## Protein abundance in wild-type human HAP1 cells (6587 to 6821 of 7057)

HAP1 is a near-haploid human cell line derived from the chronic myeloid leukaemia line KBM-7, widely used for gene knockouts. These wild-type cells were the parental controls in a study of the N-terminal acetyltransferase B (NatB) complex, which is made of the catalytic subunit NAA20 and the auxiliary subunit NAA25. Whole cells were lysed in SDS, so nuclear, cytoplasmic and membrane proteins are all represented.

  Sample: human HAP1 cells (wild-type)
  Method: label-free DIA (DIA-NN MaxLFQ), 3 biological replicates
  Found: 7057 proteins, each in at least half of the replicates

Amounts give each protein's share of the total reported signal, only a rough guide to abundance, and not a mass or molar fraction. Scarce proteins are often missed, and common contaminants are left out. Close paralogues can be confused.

MID1 (E3 ubiquitin-protein ligase Midline-1): 4.8 ppm; EFR3B (Protein EFR3 homolog B): 4.8 ppm; PIK3C2B (Phosphatidylinositol 4-phosphate 3-kinase C2 domain-containing subunit beta): 4.7 ppm; FURIN (Furin): 4.7 ppm; PHLPP1 (PH domain leucine-rich repeat-containing protein phosphatase 1): 4.7 ppm; TGIF1 (Homeobox protein TGIF1): 4.7 ppm, detected in 2 of 3; YBEY (Endoribonuclease YbeY): 4.7 ppm; KIAA0930 (Uncharacterized protein KIAA0930): 4.7 ppm; POT1 (Protection of telomeres protein 1): 4.7 ppm; PKD2 (Polycystin-2): 4.7 ppm; TMEM242 (Transmembrane protein 242): 4.7 ppm; CHPF2 (Chondroitin sulfate glucuronyltransferase): 4.7 ppm; SMAD5 (Mothers against decapentaplegic homolog 5): 4.7 ppm; ZHX2 (Zinc fingers and homeoboxes protein 2): 4.7 ppm; CLMP (CXADR-like membrane protein): 4.7 ppm; MED13L (Mediator of RNA polymerase II transcription subunit 13-like): 4.7 ppm; NOCT (Nocturnin): 4.7 ppm; RAB38 (Ras-related protein Rab-38): 4.7 ppm; ARF1 (ADP-ribosylation factor 1): 4.6 ppm; NEK1 (Serine/threonine-protein kinase Nek1): 4.6 ppm; DTX3L (E3 ubiquitin-protein ligase DTX3L): 4.6 ppm, detected in 2 of 3; UPP1 (Uridine phosphorylase 1): 4.6 ppm; PCDHB2 (Protocadherin beta-2): 4.6 ppm, detected in 2 of 3; WWP1 (NEDD4-like E3 ubiquitin-protein ligase WWP1): 4.6 ppm; SYS1 (Protein SYS1 homolog): 4.6 ppm; LZTS2 (Leucine zipper putative tumor suppressor 2): 4.6 ppm; ZNF268 (Zinc finger protein 268): 4.6 ppm.
NCR3LG1 (Natural cytotoxicity triggering receptor 3 ligand 1): 4.6 ppm, detected in 2 of 3; SP1 (Transcription factor Sp1): 4.5 ppm; RMC1 (Regulator of MON1-CCZ1 complex): 4.5 ppm; IFT46 (Intraflagellar transport protein 46 homolog): 4.5 ppm, detected in 2 of 3; MIIP (Migration and invasion-inhibitory protein): 4.5 ppm; TNFRSF10D (Tumor necrosis factor receptor superfamily member 10D): 4.5 ppm; SLC27A6 (Long-chain fatty acid transport protein 6): 4.5 ppm; FEZ2 (Fasciculation and elongation protein zeta-2): 4.5 ppm; SKIL (Ski-like protein): 4.5 ppm; TOMM5 (Mitochondrial import receptor subunit TOM5 homolog): 4.5 ppm, detected in 2 of 3; DPH7 (Diphthine methyltransferase): 4.5 ppm, detected in 2 of 3; MTMR10 (Myotubularin-related protein 10): 4.5 ppm; SRSF12 (Serine/arginine-rich splicing factor 12): 4.5 ppm; PCDHGC3 (Protocadherin gamma-C3): 4.5 ppm; COMMD5 (COMM domain-containing protein 5): 4.5 ppm; PLEKHA8 (Pleckstrin homology domain-containing family A member 8): 4.5 ppm; NUB1 (NEDD8 ultimate buster 1): 4.5 ppm; ALMS1 (Centrosome-associated protein ALMS1): 4.5 ppm, detected in 2 of 3; OSBPL1A (Oxysterol-binding protein-related protein 1): 4.5 ppm; PTGER3 (Prostaglandin E2 receptor EP3 subtype): 4.5 ppm; LRR1 (Leucine-rich repeat protein 1): 4.5 ppm; UCP1 (Mitochondrial brown fat uncoupling protein 1): 4.4 ppm; DIP2A/DIP2C (Disco-interacting protein 2 homolog A): 4.4 ppm; BBS2 (BBSome complex member BBS2): 4.4 ppm; SARAF (Store-operated calcium entry-associated regulatory factor): 4.4 ppm; NAGPA (N-acetylglucosamine-1-phosphodiester alpha-N-acetylglucosaminidase): 4.4 ppm; SIPA1L1 (Signal-induced proliferation-associated 1-like protein 1): 4.4 ppm.
GEN1 (Flap endonuclease GEN homolog 1): 4.4 ppm; COP1 (E3 ubiquitin-protein ligase COP1): 4.4 ppm; ARMH3 (Armadillo-like helical domain-containing protein 3): 4.4 ppm; UBE2F (NEDD8-conjugating enzyme UBE2F): 4.4 ppm; HOOK1 (Protein Hook homolog 1): 4.4 ppm; ASIC1 (Acid-sensing ion channel 1): 4.4 ppm; EPB41L4B (Band 4.1-like protein 4B): 4.4 ppm; DDHD2 (Triacylglycerol hydrolase DDHD2): 4.4 ppm; ROBO2 (Roundabout homolog 2): 4.4 ppm; EFNB2 (Ephrin-B2): 4.4 ppm; B4GALT7 (Beta-1,4-galactosyltransferase 7): 4.4 ppm; PLSCR1 (Phospholipid scramblase 1): 4.4 ppm, detected in 2 of 3; DHX32 (Putative pre-mRNA-splicing factor ATP-dependent RNA helicase DHX32): 4.4 ppm; ZFP64 (Zinc finger protein 64): 4.4 ppm; MFSD3 (Major facilitator superfamily domain-containing protein 3): 4.3 ppm, detected in 2 of 3; NDUFAF6 (NADH dehydrogenase (ubiquinone) complex I, assembly factor 6): 4.3 ppm; NUDT12 (NAD-capped RNA hydrolase NUDT12): 4.3 ppm, detected in 2 of 3; HECTD4 (Probable E3 ubiquitin-protein ligase HECTD4): 4.3 ppm; ZFHX4 (Zinc finger homeobox protein 4): 4.3 ppm; PIGL (N-acetylglucosaminyl-phosphatidylinositol de-N-acetylase): 4.3 ppm, detected in 2 of 3; TADA2A (Transcriptional adapter 2-alpha): 4.3 ppm; FIGN (Fidgetin): 4.3 ppm; SLC30A3 (Probable proton-coupled zinc antiporter SLC30A3): 4.3 ppm, detected in 2 of 3; CIB1 (Calcium and integrin-binding protein 1): 4.3 ppm; IL1RAP (Interleukin-1 receptor accessory protein): 4.3 ppm; NARF (Nuclear prelamin A recognition factor): 4.3 ppm; DOCK6 (Dedicator of cytokinesis protein 6): 4.3 ppm.
GCC1 (GRIP and coiled-coil domain-containing protein 1): 4.3 ppm; ASNSD1 (Asparagine synthetase domain-containing protein 1): 4.3 ppm; STON2 (Stonin-2): 4.2 ppm; HDAC7 (Histone deacetylase 7): 4.2 ppm; KMT5A (N-lysine methyltransferase KMT5A): 4.2 ppm; IFT57 (Intraflagellar transport protein 57 homolog): 4.2 ppm, detected in 2 of 3; FHIP2A (FHF complex subunit HOOK interacting protein 2A): 4.2 ppm; CERCAM (Inactive glycosyltransferase 25 family member 3): 4.2 ppm, detected in 2 of 3; ALKBH4 (Alpha-ketoglutarate-dependent dioxygenase alkB homolog 4): 4.2 ppm; ZC3H3 (Zinc finger CCCH domain-containing protein 3): 4.2 ppm; LYRM1 (LYR motif-containing protein 1): 4.2 ppm; GUCY1B1 (Guanylate cyclase soluble subunit beta-1): 4.2 ppm, detected in 2 of 3; HLA-H/HLA-A/HLA-C (Putative HLA class I histocompatibility antigen, alpha chain H): 4.2 ppm; LRIG2 (Leucine-rich repeats and immunoglobulin-like domains protein 2): 4.2 ppm; ADAP2 (Arf-GAP with dual PH domain-containing protein 2): 4.2 ppm, detected in 2 of 3; SHISA3 (Protein shisa-3 homolog): 4.2 ppm; RABEP2 (Rab GTPase-binding effector protein 2): 4.1 ppm, detected in 2 of 3; TMTC2 (Protein O-mannosyl-transferase TMTC2): 4.1 ppm; PYROXD1 (Pyridine nucleotide-disulfide oxidoreductase domain-containing protein 1): 4.1 ppm; ARFGEF3 (Brefeldin A-inhibited guanine nucleotide-exchange protein 3): 4.1 ppm; ABL2 (Tyrosine-protein kinase ABL2): 4.1 ppm; MFSD4B (Sodium-dependent glucose transporter 1): 4.1 ppm; ZNF511 (Zinc finger protein 511): 4.1 ppm; RENBP (N-acylglucosamine 2-epimerase): 4.1 ppm; PNMA8A (Paraneoplastic antigen-like protein 8A): 4.1 ppm; PIEZO1 (Piezo-type mechanosensitive ion channel component 1): 4.1 ppm; CNTLN (Centlein): 4.1 ppm.
TMEM131L (Transmembrane protein 131-like): 4.1 ppm, detected in 2 of 3; UBE2L6 (Ubiquitin/ISG15-conjugating enzyme E2 L6): 4.1 ppm, detected in 2 of 3; RAB4B (Ras-related protein Rab-4B): 4.1 ppm; BCL9 (B-cell CLL/lymphoma 9 protein): 4.1 ppm, detected in 2 of 3; RXRA/RXRB (Retinoic acid receptor RXR-alpha): 4 ppm, detected in 2 of 3; PTPN12 (Tyrosine-protein phosphatase non-receptor type 12): 4 ppm; ALKBH2 (DNA oxidative demethylase ALKBH2): 4 ppm; GNB5 (Guanine nucleotide-binding protein subunit beta-5): 4 ppm; PABIR2 (PABIR family member 2): 4 ppm, detected in 2 of 3; DOCK11 (Dedicator of cytokinesis protein 11): 4 ppm, detected in 2 of 3; IFT70B (Intraflagellar transport protein 70B): 4 ppm, detected in 2 of 3; KIF3B (Kinesin-like protein KIF3B): 4 ppm; SETD1B (Histone-lysine N-methyltransferase SETD1B): 4 ppm; MYOM1 (Myomesin-1): 4 ppm, detected in 2 of 3; TPRG1L (Tumor protein p63-regulated gene 1-like protein): 4 ppm; EPHB2 (Ephrin type-B receptor 2): 4 ppm; ATXN3 (Ataxin-3): 4 ppm; REPIN1 (DNA-binding protein REPIN1): 4 ppm; CDH3 (Cadherin-3): 4 ppm, detected in 2 of 3; PEX19 (Peroxisomal biogenesis factor 19): 4 ppm, detected in 2 of 3; PPP1R15B (Protein phosphatase 1 regulatory subunit 15B): 4 ppm, detected in 2 of 3; TUT7 (Terminal uridylyltransferase 7): 4 ppm, detected in 2 of 3; MOB3A (MOB kinase activator 3A): 4 ppm; SLAIN1 (SLAIN motif-containing protein 1): 3.9 ppm; GMPR (GMP reductase 1): 3.9 ppm; FIRRM (FIGNL1-interacting regulator of recombination and mitosis): 3.9 ppm, detected in 2 of 3; SREBF1 (Sterol regulatory element-binding protein 1): 3.9 ppm.
AGTPBP1 (Cytosolic carboxypeptidase 1): 3.9 ppm; USP6NL (USP6 N-terminal-like protein): 3.9 ppm; CDC26 (Anaphase-promoting complex subunit CDC26): 3.9 ppm; TDRD3 (Tudor domain-containing protein 3): 3.9 ppm; WDR45 (WD repeat domain phosphoinositide-interacting protein 4): 3.9 ppm; TRIM21 (E3 ubiquitin-protein ligase TRIM21): 3.9 ppm; RNF168 (E3 ubiquitin-protein ligase RNF168): 3.9 ppm; TMOD1 (Tropomodulin-1): 3.9 ppm; FAM118A (Protein FAM118A): 3.9 ppm; PYCARD (Apoptosis-associated speck-like protein containing a CARD): 3.9 ppm; ATG5 (Autophagy protein 5): 3.9 ppm, detected in 2 of 3; BNIP3 (BCL2/adenovirus E1B 19 kDa protein-interacting protein 3): 3.9 ppm; CASP8AP2 (CASP8-associated protein 2): 3.8 ppm, detected in 2 of 3; ZNF740 (Zinc finger protein 740): 3.8 ppm; YAE1 (Protein YAE1 homolog): 3.8 ppm; ASDURF (ASNSD1 upstream open reading frame protein): 3.8 ppm; NIN (Ninein): 3.8 ppm; CRAMP1 (Protein cramped-like): 3.8 ppm; TLE1/TLE4 (Transducin-like enhancer protein 1): 3.8 ppm, detected in 2 of 3; KBTBD7 (Kelch repeat and BTB domain-containing protein 7): 3.8 ppm; CYLD (Ubiquitin carboxyl-terminal hydrolase CYLD): 3.8 ppm; SEMA4F (Semaphorin-4F): 3.8 ppm, detected in 2 of 3; MEX3D (RNA-binding protein MEX3D): 3.8 ppm, detected in 2 of 3; SLC25A52/SLC25A51 (Mitochondrial nicotinamide adenine dinucleotide transporter SLC25A52): 3.8 ppm; CYBC1 (Cytochrome b-245 chaperone 1): 3.8 ppm; AP5M1 (AP-5 complex subunit mu-1): 3.8 ppm; ZNF131 (Zinc finger protein 131): 3.8 ppm, detected in 2 of 3.
TUFT1 (Tuftelin): 3.8 ppm; PPP2R3B (Serine/threonine-protein phosphatase 2A regulatory subunit B'' subunit beta): 3.8 ppm; RRN3 (RNA polymerase I-specific transcription initiation factor RRN3): 3.7 ppm; RBBP9 (Serine hydrolase RBBP9): 3.7 ppm, detected in 2 of 3; CD9 (CD9 antigen): 3.7 ppm; LRCH3 (DISP complex protein LRCH3): 3.7 ppm; CLSTN3 (Calsyntenin-3): 3.7 ppm; TOMM7 (Mitochondrial import receptor subunit TOM7 homolog): 3.7 ppm, detected in 2 of 3; FBXO46 (F-box only protein 46): 3.7 ppm; PPP1R3D (Protein phosphatase 1 regulatory subunit 3D): 3.7 ppm; LIN54 (Protein lin-54 homolog): 3.7 ppm; RASSF7 (Ras association domain-containing protein 7): 3.7 ppm; TRIM13 (E3 ubiquitin-protein ligase TRIM13): 3.7 ppm; CD320 (CD320 antigen): 3.7 ppm; FANCA (Fanconi anemia group A protein): 3.7 ppm; PROSER2 (Proline and serine-rich protein 2): 3.7 ppm, detected in 2 of 3; BAG1 (BAG family molecular chaperone regulator 1): 3.7 ppm, detected in 2 of 3; PCIF1 (mRNA (2'-O-methyladenosine-N(6)-)-methyltransferase): 3.7 ppm; RAD54L2 (Helicase ARIP4): 3.7 ppm; ISG15 (Ubiquitin-like protein ISG15): 3.7 ppm; ZSCAN21 (Zinc finger and SCAN domain-containing protein 21): 3.7 ppm, detected in 2 of 3; ATXN7 (Ataxin-7): 3.7 ppm; ABCA2 (ATP-binding cassette sub-family A member 2): 3.7 ppm, detected in 2 of 3; TULP3 (Tubby-related protein 3): 3.6 ppm; ATRIP (ATR-interacting protein): 3.6 ppm; SPIRE1 (Protein spire homolog 1): 3.6 ppm; PLXDC2 (Plexin domain-containing protein 2): 3.6 ppm, detected in 2 of 3.
GNPTG (N-acetylglucosamine-1-phosphotransferase subunit gamma): 3.6 ppm, detected in 2 of 3; ITFG2 (KICSTOR complex protein ITFG2): 3.6 ppm, detected in 2 of 3; CHST12 (Carbohydrate sulfotransferase 12): 3.6 ppm, detected in 2 of 3; TAPT1 (Transmembrane anterior posterior transformation protein 1 homolog): 3.6 ppm; KIAA0586 (Protein TALPID3): 3.6 ppm; PROM1 (Prominin-1): 3.6 ppm, detected in 2 of 3; PANK1 (Pantothenate kinase 1): 3.6 ppm; ASTE1 (Single-strand DNA endonuclease ASTE1): 3.6 ppm; ARNT (Aryl hydrocarbon receptor nuclear translocator): 3.6 ppm, detected in 2 of 3; ZFP36L2 (mRNA decay activator protein ZFP36L2): 3.6 ppm; CTSH (Pro-cathepsin H): 3.6 ppm, detected in 2 of 3; THAP4 (Peroxynitrite isomerase THAP4): 3.6 ppm; UBA52 (Ubiquitin-ribosomal protein eL40 fusion protein): 3.6 ppm; TRAPPC9 (Trafficking protein particle complex subunit 9): 3.6 ppm; ERO1B (ERO1-like protein beta): 3.6 ppm; ST3GAL4 (CMP-N-acetylneuraminate-beta-galactosamide-alpha-2,3-sialyltransferase 4): 3.5 ppm; MEIOC (Meiosis-specific coiled-coil domain-containing protein MEIOC): 3.5 ppm, detected in 2 of 3; DEPDC7 (DEP domain-containing protein 7): 3.5 ppm, detected in 2 of 3; PAN2 (PAN2-PAN3 deadenylation complex catalytic subunit PAN2): 3.5 ppm; ATE1 (Arginyl-tRNA--protein transferase 1): 3.5 ppm, detected in 2 of 3; ZNF536 (Zinc finger protein 536): 3.5 ppm; PCGF1 (Polycomb group RING finger protein 1): 3.5 ppm; PICK1 (PRKCA-binding protein): 3.5 ppm; TROAP (Tastin): 3.5 ppm; TRMT2B (tRNA (uracil-5-)-methyltransferase homolog B): 3.5 ppm; KCMF1 (E3 ubiquitin-protein ligase KCMF1): 3.5 ppm; C12orf57 (Protein C10): 3.5 ppm, detected in 2 of 3.
HAUS2 (HAUS augmin-like complex subunit 2): 3.5 ppm; LRRC20 (Leucine-rich repeat-containing protein 20): 3.5 ppm, detected in 2 of 3; ST3GAL2 (CMP-N-acetylneuraminate-beta-galactosamide-alpha-2,3-sialyltransferase 2): 3.5 ppm; HCFC2 (Host cell factor 2): 3.5 ppm, detected in 2 of 3; TPPP3 (Tubulin polymerization-promoting protein family member 3): 3.5 ppm, detected in 2 of 3; TRIAP1 (TP53-regulated inhibitor of apoptosis 1): 3.5 ppm; DGKZ (Diacylglycerol kinase zeta): 3.5 ppm; SC5D (Lathosterol oxidase): 3.5 ppm; CNTFR (Ciliary neurotrophic factor receptor subunit alpha): 3.5 ppm; GMIP (GEM-interacting protein): 3.5 ppm; S100PBP (S100P-binding protein): 3.4 ppm; PXK (PX domain-containing protein kinase-like protein): 3.4 ppm, detected in 2 of 3; TBC1D1 (TBC1 domain family member 1): 3.4 ppm; TXNL4B (Thioredoxin-like protein 4B): 3.4 ppm; CRACD (Capping protein-inhibiting regulator of actin dynamics): 3.4 ppm, detected in 2 of 3; CNEP1R1 (Nuclear envelope phosphatase-regulatory subunit 1): 3.4 ppm; ATXN1L (Ataxin-1-like): 3.4 ppm, detected in 2 of 3; WEE1 (Wee1-like protein kinase): 3.4 ppm, detected in 2 of 3; DPAGT1 (UDP-N-acetylglucosamine--dolichyl-phosphate N-acetylglucosaminephosphotransferase): 3.4 ppm, detected in 2 of 3.